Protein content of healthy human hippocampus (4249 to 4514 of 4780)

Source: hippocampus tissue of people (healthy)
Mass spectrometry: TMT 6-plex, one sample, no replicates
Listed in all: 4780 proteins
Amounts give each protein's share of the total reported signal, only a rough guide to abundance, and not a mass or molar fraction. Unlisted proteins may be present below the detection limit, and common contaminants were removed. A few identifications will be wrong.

rank,gene_name,protein_name,share (ppm)
4249,CAMK1G,Calcium/calmodulin-dependent protein kinase type 1G,7.1
4250,UPF2,Regulator of nonsense transcripts 2,7
4251,EIF2B2,Translation initiation factor eIF2B subunit beta,7
4252,TCEAL6,Transcription elongation factor A protein-like 6,7
4253,CHKB,Choline/ethanolamine kinase,7
4254,FLT1,Vascular endothelial growth factor receptor 1,7
4255,NUFIP2,FMR1-interacting protein NUFIP2,7
4256,GON7,EKC/KEOPS complex subunit GON7,7
4257,DRG2,Developmentally-regulated GTP-binding protein 2,6.9
4258,ENPP2,Autotaxin,6.9
4259,METTL3,N(6)-adenosine-methyltransferase catalytic subunit METTL3,6.9
4260,PYM1,Partner of Y14 and mago,6.9
4261,TIMM17B,Mitochondrial import inner membrane translocase subunit Tim17-B,6.9
4262,SEPSECS,O-phosphoseryl-tRNA(Sec) selenium transferase,6.9
4263,GOLGA4,Golgin subfamily A member 4,6.9
4264,NTMT1,N-terminal Xaa-Pro-Lys N-methyltransferase 1,6.8
4265,CNPY3,Protein canopy homolog 3,6.8
4266,ABCF2,ATP-binding cassette sub-family F member 2,6.8
4267,UBE3B,Ubiquitin-protein ligase E3B,6.7
4268,LSM4,U6 snRNA-associated Sm-like protein LSm4,6.7
4269,SNRPGP15,Putative small nuclear ribonucleoprotein G-like protein 15,6.7
4270,EEFSEC,Selenocysteine-specific elongation factor,6.7
4271,ACTA1,"Actin, alpha skeletal muscle",6.7
4272,TYMP,Thymidine phosphorylase,6.7
4273,MTIF2,"Translation initiation factor IF-2, mitochondrial",6.7
4274,PIK3C2A,Phosphatidylinositol 4-phosphate 3-kinase C2 domain-containing subunit alpha,6.7
4275,LAMB1,Laminin subunit beta-1,6.6
4276,MAGED2,Melanoma-associated antigen D2,6.6
4277,ADCK5,Uncharacterized aarF domain-containing protein kinase 5,6.6
4278,WDR11,WD repeat-containing protein 11,6.6
4279,TAF10,Transcription initiation factor TFIID subunit 10,6.6
4280,BAG4,BAG family molecular chaperone regulator 4,6.6
4281,LGALS8,Galectin-8,6.5
4282,DECR2,"Peroxisomal 2,4-dienoyl-CoA reductase [(3E)-enoyl-CoA-producing]",6.5
4283,SLC4A1AP,Kanadaptin,6.5
4284,LRTM2,Leucine-rich repeat and transmembrane domain-containing protein 2,6.5
4285,ARHGAP22,Rho GTPase-activating protein 22,6.4
4286,PAG1,Phosphoprotein associated with glycosphingolipid-enriched microdomains 1,6.4
4287,LSM14A,Protein LSM14 homolog A,6.4
4288,KLHL5,Kelch-like protein 5,6.4
4289,FKBP9,Peptidyl-prolyl cis-trans isomerase FKBP9,6.4
4290,FAM221A,Protein FAM221A,6.4
4291,TMEM192,Transmembrane protein 192,6.4
4292,PDE6D,"Retinal rod rhodopsin-sensitive cGMP 3',5'-cyclic phosphodiesterase subunit delta",6.4
4293,ARAP1,"Arf-GAP with Rho-GAP domain, ANK repeat and PH domain-containing protein 1",6.4
4294,POLR2E,"DNA-directed RNA polymerases I, II, and III subunit RPABC1",6.4
4295,MFF,Mitochondrial fission factor,6.4
4296,EXOG,"Nuclease EXOG, mitochondrial",6.3
4297,TCAF1,TRPM8 channel-associated factor 1,6.3
4298,IRF2BP2,Interferon regulatory factor 2-binding protein 2,6.3
4299,ACTBL2,Beta-actin-like protein 2,6.3
4300,PAK5,Serine/threonine-protein kinase PAK 5,6.3
4301,ADGRG1,Adhesion G-protein coupled receptor G1,6.3
4302,DAGLA,Diacylglycerol lipase-alpha,6.3
4303,POFUT1,GDP-fucose protein O-fucosyltransferase 1,6.3
4304,PPM1G,Protein phosphatase 1G,6.3
4305,ATL3,Atlastin-3,6.3
4306,SPATA2L,Spermatogenesis-associated protein 2-like protein,6.2
4307,NETO1,Neuropilin and tolloid-like protein 1,6.2
4308,PHF5A,PHD finger-like domain-containing protein 5A,6.2
4309,TRIP6,Thyroid receptor-interacting protein 6,6.2
4310,TRIM33,E3 ubiquitin-protein ligase TRIM33,6.2
4311,GFER,FAD-linked sulfhydryl oxidase ALR,6.2
4312,MYH6,Myosin-6,6.2
4313,ACIN1,Apoptotic chromatin condensation inducer in the nucleus,6.2
4314,NUDT18,8-oxo-dGDP phosphatase NUDT18,6.1
4315,MVK,Mevalonate kinase,6.1
4316,EIF4E2,Eukaryotic translation initiation factor 4E type 2,6.1
4317,SCN1A,Sodium channel protein type 1 subunit alpha,6.1
4318,DES,Desmin,6.1
4319,PTPRC,Receptor-type tyrosine-protein phosphatase C,6.1
4320,ABCB1,ATP-dependent translocase ABCB1,6.1
4321,MMAB,Corrinoid adenosyltransferase MMAB,6.1
4322,CDC42EP2,Cdc42 effector protein 2,6.1
4323,CNTN5,Contactin-5,6.1
4324,BTF3L4,Transcription factor BTF3 homolog 4,6.1
4325,EDC3,Enhancer of mRNA-decapping protein 3,6.1
4326,MKRN2,E3 ubiquitin-protein ligase makorin-2,6.1
4327,CSPG4,Chondroitin sulfate proteoglycan 4,6
4328,PTPRK,Receptor-type tyrosine-protein phosphatase kappa,6
4329,VPS9D1,VPS9 domain-containing protein 1,6
4330,VAMP1,Vesicle-associated membrane protein 1,6
4331,PPFIBP1,Liprin-beta-1,6
4332,TRPV2,Transient receptor potential cation channel subfamily V member 2,6
4333,NRDC,Nardilysin,6
4334,FBXO7,F-box only protein 7,5.9
4335,FEZ1,Fasciculation and elongation protein zeta-1,5.9
4336,SMPD1,Sphingomyelin phosphodiesterase,5.9
4337,METTL13,eEF1A lysine and N-terminal methyltransferase,5.9
4338,PEAK1,Inactive tyrosine-protein kinase PEAK1,5.9
4339,DDRGK1,DDRGK domain-containing protein 1,5.9
4340,RPRD1A,Regulation of nuclear pre-mRNA domain-containing protein 1A,5.9
4341,YTHDF3,YTH domain-containing family protein 3,5.9
4342,CKMT2,"Creatine kinase S-type, mitochondrial",5.8
4343,FBLL1,RNA 2'-O-methyltransferase FBLL1,5.8
4344,ATG2A,Autophagy-related protein 2 homolog A,5.8
4345,CASTOR2,Cytosolic arginine sensor for mTORC1 subunit 2,5.8
4346,C9orf72,Guanine nucleotide exchange factor C9orf72,5.8
4347,HSP90AA2P,Heat shock protein HSP 90-alpha A2,5.8
4348,TXNL4B,Thioredoxin-like protein 4B,5.8
4349,FBXO6,F-box only protein 6,5.8
4350,PPP1R16B,Protein phosphatase 1 regulatory inhibitor subunit 16B,5.8
4351,SRP19,Signal recognition particle 19 kDa protein,5.8
4352,PML,Protein PML,5.7
4353,ELP4,Elongator complex protein 4,5.7
4354,CGNL1,Cingulin-like protein 1,5.7
4355,GBA2,Non-lysosomal glucosylceramidase,5.7
4356,RAC2,Ras-related C3 botulinum toxin substrate 2,5.7
4357,SPRYD7,SPRY domain-containing protein 7,5.7
4358,CDH20,Cadherin-20,5.7
4359,UEVLD,Ubiquitin-conjugating enzyme E2 variant 3,5.7
4360,PCDH10,Protocadherin-10,5.6
4361,STX17,Syntaxin-17,5.6
4362,FCHO2,F-BAR domain only protein 2,5.6
4363,PGAM4,Probable phosphoglycerate mutase 4,5.6
4364,SARDH,"Sarcosine dehydrogenase, mitochondrial",5.6
4365,SGPL1,Sphingosine-1-phosphate lyase 1,5.6
4366,MOCS3,Adenylyltransferase and sulfurtransferase MOCS3,5.6
4367,CDH9,Cadherin-9,5.5
4368,C2orf72,Uncharacterized protein C2orf72,5.5
4369,SV2C,Synaptic vesicle glycoprotein 2C,5.5
4370,MRTFA,Myocardin-related transcription factor A,5.5
4371,FLAD1,FAD synthase,5.5
4372,EEIG2,EEIG family member 2,5.5
4373,PTN,Pleiotrophin,5.5
4374,XRN2,5'-3' exoribonuclease 2,5.5
4375,EPHB3,Ephrin type-B receptor 3,5.4
4376,FAM131B,Protein FAM131B,5.4
4377,TGFBRAP1,Transforming growth factor-beta receptor-associated protein 1,5.4
4378,PACS2,Phosphofurin acidic cluster sorting protein 2,5.4
4379,H2AC21,Histone H2A type 2-B,5.4
4380,COG7,Conserved oligomeric Golgi complex subunit 7,5.4
4381,APBB1IP,Amyloid beta A4 precursor protein-binding family B member 1-interacting protein,5.4
4382,MAVS,Mitochondrial antiviral-signaling protein,5.3
4383,IDE,Insulin-degrading enzyme,5.3
4384,BOLA1,BolA-like protein 1,5.3
4385,SERGEF,Secretion-regulating guanine nucleotide exchange factor,5.3
4386,H2BC1,Histone H2B type 1-A,5.3
4387,SDC4,Syndecan-4,5.3
4388,GCHFR,GTP cyclohydrolase 1 feedback regulatory protein,5.3
4389,TMCC2,Transmembrane and coiled-coil domains protein 2,5.3
4390,MAGED4,Melanoma-associated antigen D4,5.3
4391,ADCY1,Adenylate cyclase type 1,5.3
4392,PPP6R1,Serine/threonine-protein phosphatase 6 regulatory subunit 1,5.3
4393,HSPA1L,Heat shock 70 kDa protein 1-like,5.2
4394,EPPK1,Epiplakin,5.2
4395,SEC23B,Protein transport protein Sec23B,5.2
4396,RETREG2,Reticulophagy regulator 2,5.2
4397,UBXN4,UBX domain-containing protein 4,5.2
4398,USP25,Ubiquitin carboxyl-terminal hydrolase 25,5.2
4399,PTPRR,Receptor-type tyrosine-protein phosphatase R,5.2
4400,C2orf88,Small membrane A-kinase anchor protein,5.2
4401,NME3,Nucleoside diphosphate kinase 3,5.2
4402,RBM12B,RNA-binding protein 12B,5.1
4403,GPR162,Probable G-protein coupled receptor 162,5.1
4404,AKAP1,"A-kinase anchor protein 1, mitochondrial",5.1
4405,MIPEP,Mitochondrial intermediate peptidase,5.1
4406,PLEKHM2,Pleckstrin homology domain-containing family M member 2,5.1
4407,SRPRA,Signal recognition particle receptor subunit alpha,5.1
4408,PRRC1,Protein PRRC1,5.1
4409,UPF3B,Regulator of nonsense transcripts 3B,5.1
4410,WDSUB1,"WD repeat, SAM and U-box domain-containing protein 1",5
4411,ATXN3,Ataxin-3,5
4412,DEK,Protein DEK,5
4413,MRPL32,Large ribosomal subunit protein bL32m,5
4414,GTF2F1,General transcription factor IIF subunit 1,5
4415,CEP97,Centrosomal protein of 97 kDa,5
4416,TENM2,Teneurin-2,5
4417,FRMD5,FERM domain-containing protein 5,5
4418,COG6,Conserved oligomeric Golgi complex subunit 6,5
4419,JAK1,Tyrosine-protein kinase JAK1,5
4420,NUDT12,NAD-capped RNA hydrolase NUDT12,5
4421,P0DOX2,Immunoglobulin alpha-2 heavy chain,4.9
4422,UBL3,Ubiquitin-like protein 3,4.9
4423,HSPA12B,Heat shock 70 kDa protein 12B,4.9
4424,ROBO1,Roundabout homolog 1,4.9
4425,FAM114A1,Protein NOXP20,4.9
4426,CDC34,Ubiquitin-conjugating enzyme E2 R1,4.8
4427,CCDC47,PAT complex subunit CCDC47,4.8
4428,NUDT10,Diphosphoinositol polyphosphate phosphohydrolase 3-alpha,4.8
4429,PGPEP1,Pyroglutamyl-peptidase 1,4.8
4430,GALNT2,Polypeptide N-acetylgalactosaminyltransferase 2,4.8
4431,INPP5K,Inositol polyphosphate 5-phosphatase K,4.8
4432,POLB,DNA polymerase beta,4.7
4433,RTKN,Rhotekin,4.7
4434,NT5C3A,Cytosolic 5'-nucleotidase 3A,4.7
4435,MSTO1,Protein misato homolog 1,4.7
4436,NF2,Merlin,4.6
4437,GPCPD1,Glycerophosphocholine phosphodiesterase GPCPD1,4.6
4438,SLC9A1,Sodium/hydrogen exchanger 1,4.6
4439,CDC16,Cell division cycle protein 16 homolog,4.6
4440,MEMO1,Protein MEMO1,4.6
4441,RAB3IP,Rab-3A-interacting protein,4.6
4442,PPP4C,Serine/threonine-protein phosphatase 4 catalytic subunit,4.6
4443,LSS,Lanosterol synthase,4.6
4444,EVI2A,Protein EVI2A,4.6
4445,OSBPL10,Oxysterol-binding protein-related protein 10,4.6
4446,GPC4,Glypican-4,4.6
4447,TCEAL3,Transcription elongation factor A protein-like 3,4.6
4448,PACSIN3,Protein kinase C and casein kinase substrate in neurons protein 3,4.5
4449,CACNB2,Voltage-dependent L-type calcium channel subunit beta-2,4.5
4450,PUS1,Pseudouridylate synthase 1 homolog,4.5
4451,EML6,Echinoderm microtubule-associated protein-like 6,4.5
4452,MYADM,Myeloid-associated differentiation marker,4.5
4453,NUP54,Nucleoporin p54,4.5
4454,MEF2D,Myocyte-specific enhancer factor 2D,4.4
4455,ARG2,"Arginase-2, mitochondrial",4.4
4456,PEG10,Retrotransposon-derived protein PEG10,4.4
4457,DHX29,ATP-dependent RNA helicase DHX29,4.4
4458,TTC19,"Tetratricopeptide repeat protein 19, mitochondrial",4.4
4459,AKTIP,AKT-interacting protein,4.4
4460,ZFAND1,AN1-type zinc finger protein 1,4.4
4461,TUB,Tubby protein homolog,4.4
4462,THSD7A,Thrombospondin type-1 domain-containing protein 7A,4.4
4463,POLR2C,DNA-directed RNA polymerase II subunit RPB3,4.4
4464,FARP2,"FERM, ARHGEF and pleckstrin domain-containing protein 2",4.4
4465,ANKRD44,Serine/threonine-protein phosphatase 6 regulatory ankyrin repeat subunit B,4.3
4466,ANKS1A,Ankyrin repeat and SAM domain-containing protein 1A,4.3
4467,ACP2,Lysosomal acid phosphatase,4.3
4468,CAPN7,Calpain-7,4.3
4469,RNF34,E3 ubiquitin-protein ligase RNF34,4.3
4470,PNPLA6,Patatin-like phospholipase domain-containing protein 6,4.3
4471,EPS8,Epidermal growth factor receptor kinase substrate 8,4.2
4472,ERLIN1,Erlin-1,4.2
4473,KIF3C,Kinesin-like protein KIF3C,4.2
4474,MAPK14,Mitogen-activated protein kinase 14,4.2
4475,PRMT8,Protein arginine N-methyltransferase 8,4.1
4476,ARL14EP,ARL14 effector protein,4.1
4477,MAGI3,"Membrane-associated guanylate kinase, WW and PDZ domain-containing protein 3",4.1
4478,BCAT2,"Branched-chain-amino-acid aminotransferase, mitochondrial",4.1
4479,HDAC4,Histone deacetylase 4,4.1
4480,STK11,Serine/threonine-protein kinase STK11,4.1
4481,GID8,Glucose-induced degradation protein 8 homolog,4.1
4482,ARIH2,E3 ubiquitin-protein ligase ARIH2,4.1
4483,AGBL4,Cytosolic carboxypeptidase 6,4.1
4484,C9,Complement component C9,4
4485,USP12,Ubiquitin carboxyl-terminal hydrolase 12,4
4486,MVB12A,Multivesicular body subunit 12A,4
4487,JAGN1,Protein jagunal homolog 1,4
4488,ABCA2,ATP-binding cassette sub-family A member 2,4
4489,CLSTN2,Calsyntenin-2,4
4490,COPRS,Coordinator of PRMT5 and differentiation stimulator,4
4491,AFTPH,Aftiphilin,4
4492,MAP4K4,Mitogen-activated protein kinase kinase kinase kinase 4,4
4493,ANO10,Anoctamin-10,4
4494,HTR1A,5-hydroxytryptamine receptor 1A,3.9
4495,FBXO21,F-box only protein 21,3.9
4496,CAND2,Cullin-associated NEDD8-dissociated protein 2,3.9
4497,IL16,Pro-interleukin-16,3.9
4498,EPG5,Ectopic P granules protein 5 homolog,3.9
4499,BBS1,BBSome complex member BBS1,3.9
4500,ABHD17C,Alpha/beta hydrolase domain-containing protein 17C,3.9
4501,RBP7,Retinoid-binding protein 7,3.9
4502,HSD17B11,Estradiol 17-beta-dehydrogenase 11,3.9
4503,LIMA1,LIM domain and actin-binding protein 1,3.9
4504,DKC1,H/ACA ribonucleoprotein complex subunit DKC1,3.9
4505,HSP90AB3P,Putative heat shock protein HSP 90-beta-3,3.9
4506,RPS6KB1,Ribosomal protein S6 kinase beta-1,3.9
4507,NUP107,Nuclear pore complex protein Nup107,3.8
4508,GABRA4,Gamma-aminobutyric acid receptor subunit alpha-4,3.8
4509,STS,Steryl-sulfatase,3.8
4510,ANKIB1,Ankyrin repeat and IBR domain-containing protein 1,3.8
4511,FAHD2B,"Oxaloacetate tautomerase FAHD2B, mitochondrial",3.8
4512,ROCK1,Rho-associated protein kinase 1,3.7
4513,PDLIM2,PDZ and LIM domain protein 2,3.7
4514,KIAA0930,Uncharacterized protein KIAA0930,3.7